Rattus norvegicus Prp2l1 Proline rich protein 2-like 1

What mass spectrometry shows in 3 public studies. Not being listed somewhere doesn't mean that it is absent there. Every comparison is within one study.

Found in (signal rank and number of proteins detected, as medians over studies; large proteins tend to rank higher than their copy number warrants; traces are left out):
• urine | #74 of 1900 (1 study)
• spermatids | #2300 of 4200 (1 study)
• INS-1E cells | #5500 of 10000 (1 study)

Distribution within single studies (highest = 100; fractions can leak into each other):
• fractions of INS-1E cells: membranes 100, whole 43, nucleus 30

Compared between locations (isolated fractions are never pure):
• Rattus norvegicus INS-1E cells; membrane fraction vs total lysate: 2-fold higher (n=3)